Mus musculus Gas6 (Growth arrest-specific protein 6)

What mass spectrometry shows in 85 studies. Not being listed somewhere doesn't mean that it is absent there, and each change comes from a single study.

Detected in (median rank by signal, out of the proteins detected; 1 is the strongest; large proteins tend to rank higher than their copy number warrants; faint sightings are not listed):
cerebrospinal fluid: #280 of 1100 (7 studies, 140 to 440)
urine: #220 of 610 (4 studies, 160 to 380)
bronchoalveolar lavage fluid: #800 of 1900 (2 studies, 590 to 1000)
ascites: #710 of 1500 (2 studies, 690 to 720)
thoracic aorta: #1900 of 7900 (1 study)
blood plasma: #990 of 1700 (2 studies, 580 to 1400)
lung fibroblasts: #2100 of 7100 (1 study)
lymph node fibroblastic reticular cells: #1400 of 2800 (1 study)
fibroblasts: #2500 of 7900 (1 study)
aortic root: #1400 of 2400 (1 study)
bone marrow-derived macrophages: #2400 of 6300 (3 studies, 2300 to 3200)
3T3-L1 adipocytes: #1600 of 3000 (1 study)
hepatoma cells: #3000 of 8600 (1 study)
splenic red pulp macrophages: #2600 of 6400 (1 study)
tenocytes: #2700 of 6200 (1 study)
oocytes: #2200 of 3600 (2 studies, 2000 to 2400)
skin fibroblasts: #2700 of 5400 (1 study)
embryonic fibroblasts: #3500 of 8200 (3 studies, 2000 to 5600)
aorta: #2600 of 4400 (3 studies, 1800 to 3400)
subcutaneous adipose tissue: #3300 of 6200 (2 studies, 640 to 5900)
ovary: #3700 of 6900 (2 studies, 3400 to 4000)
bone marrow: #3900 of 7600 (2 studies, 3800 to 4000)
subcutaneous white adipose tissue: #3600 of 6100 (1 study)
glomeruli: #4600 of 9700 (1 study)
glomerulus: #4100 of 7400 (2 studies, 3600 to 4500)
primary neurons: #4600 of 9200 (1 study)
lung: #4200 of 7400 (6 studies, 3700 to 5600)
paw skin: #4100 of 6900 (2 studies, 3300 to 4900)
IMG microglial cells: #4400 of 8100 (1 study)
large intestine: #4200 of 7300 (1 study)
kidney: #4100 of 6600 (1 study)
gonadal adipose tissue: #4000 of 6400 (1 study)
colon epithelium (Mus musculus with Citrobacter rodentium): #4000 of 6300 (1 study)
sciatic nerve: #4200 of 6700 (2 studies, 3800 to 4600)
visceral adipose tissue: #4200 of 6400 (2 studies, 2700 to 5600)
spleen: #4900 of 8300 (5 studies, 3300 to 5600)
kidney tubules: #4400 of 6600 (1 study)
stomach: #4700 of 7700 (2 studies, 3700 to 5800)
kidney glomerulus: #5200 of 8800 (1 study)
muscle stem cells: #4600 of 6900 (1 study)
colon epithelial cells: #5000 of 7700 (1 study)
BV-2 cells: #5600 of 8100 (1 study)
colon: #6100 of 9400 (2 studies, 5600 to 6700)

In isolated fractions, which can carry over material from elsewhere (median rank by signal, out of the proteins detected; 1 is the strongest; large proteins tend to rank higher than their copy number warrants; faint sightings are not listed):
MC3T3-E1 osteoblasts, extracellular vesicles: #20 of 650 (1 study)
reprogrammed hepatocytes, culture medium: #49 of 1700 (1 study)
astrocytes, culture medium: #450 of 3400 (1 study)
primary myoblasts, cytoplasm: #660 of 3800 (1 study)
liver, nuclear extract: #1200 of 6500 (1 study)

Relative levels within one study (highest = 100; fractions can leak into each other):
paw skin 100, sciatic nerve 78, dorsal spinal cord 55, dorsal root ganglion 33

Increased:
smooth muscle Srf knockout vs Cre-negative control [whole aorta of Srf-floxed mice treated with tamoxifen]: 1.5× (n=6)
Compound 27 Elovl1 inhibitor (7 days) vs vehicle [membrane fraction of bone marrow cells from INR leukemic mice co-cultured with bone marrow endothelial cells]: 3× (n=3)
CYLD-deficient vs wild-type, day 3 of reprogramming [mouse embryonic fibroblasts and early iPSC colonies during reprogramming with Yamanaka factors]: quantified only in KO day 3 (n=3)
CYLD-deficient vs wild-type, day 4 of reprogramming [mouse embryonic fibroblasts and early iPSC colonies during reprogramming with Yamanaka factors]: quantified only in KO day 4 (n=3)
liver-specific Uox knockout vs control [kidney of mice with hepatocyte-specific Uox deletion and control mice]: 1.7× (n=6)
hepatocyte-specific Atg7 knockout vs control [cytoplasmic fraction of livers from 3-month-old C57BL/6 mice]: 4.6×
hepatocyte Atg7 knockout with p62 S351A vs control [cytoplasmic fraction of livers from 3-month-old C57BL/6 mice]: 4.6×
high-fat diet vs normal chow diet [liver of mice]: 1.9× (n=8)
bleomycin-induced fibrosis at day 28 vs healthy day 0 [lung tissue of mice]: 1.5× (n=4)
hormone pellet (8 weeks) vs untreated [prostate tissue of mice]: 3.4× (n=7)
14-week-old vs 4-week-old females [sciatic nerve of C57BL/6J mice]: 2.5× (n=3)
4 weeks vs 1 week of age [spleen of C57BL/6J mice]: 1.7× (n=10)

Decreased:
germline Ucp1 knockout vs wild type [brown adipose tissue of adult mice]: 1.4× (n=8)
DSS colitis day 10 vs healthy [decellularized extracellular matrix of colon from mice]: 3.2× (n=5)
day 3 vs day 0 of reprogramming, CYLD-deficient [mouse embryonic fibroblasts and early iPSC colonies during reprogramming with Yamanaka factors]: 2× (n=3)
Pam3CSK4 priming then transfected Kdo2-lipid A vs untreated [immortalized bone-marrow-derived macrophages from mice]: quantified only in Untreated (n=3)
Pam3CSK4 priming then transfected lipid IVa vs untreated [immortalized bone-marrow-derived macrophages from mice]: 4.2× (n=3)
Foxn1 overexpression vs GFP control, both in normoxia [cultured mouse keratinocytes co-cultured with dermal fibroblasts]: 14×
p62 T352A knock-in vs p62 wild type, both with hepatocyte Atg7 knockout [cytoplasmic fraction of livers from 3-month-old C57BL/6 mice]: 5×
450 mOsm/l medium vs 350 mOsm/l control, both at 37 °C [quiescent primary lung fibroblasts from mice, grown to confluence in culture]: 1.4× (n=2)
day 21 vs day 7 of osteogenic differentiation [matrix vesicles isolated from extracellular matrix of MC3T3-E1 mouse osteoblast cultures]: 4.4× (n=3)
8F mini-oocytes (day 21) vs in vivo fully grown oocytes [oocyte-like cells (mini-oocytes) induced in culture from mouse embryonic stem cells vs fully grown oocytes collected from ovaries of mice]: quantified only in In vivo oocytes (n=3)
siRNA knockdown vs negative control siRNA [cultured NG2-positive pericytes from mouse skin]: 2.1× (n=3)
proximal tubule megalin deletion vs Cre-negative control, before cardiac arrest and CPR [24 h urine collections from adult LRP2(fl/fl);apoE-Cre mice]: 2.7× (n=2)

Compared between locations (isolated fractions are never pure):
lung vs liver, ZT7 [Mus musculus nuclear extract]: 25× lower (n=3)